# birc6 (Baculoviral IAP repeat-containing 6), Danio rerio

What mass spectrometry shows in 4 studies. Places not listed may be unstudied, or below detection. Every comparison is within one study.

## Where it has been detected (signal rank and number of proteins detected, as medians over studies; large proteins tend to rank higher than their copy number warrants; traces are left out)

ventricle | no. 1400 of 5000 (1 study)
atrium | no. 1500 of 5300 (1 study)
larval trunk | no. 1900 of 5700 (1 study)
embryo | no. 2300 of 7700 (1 study)
sperm | no. 2200 of 4700 (1 study)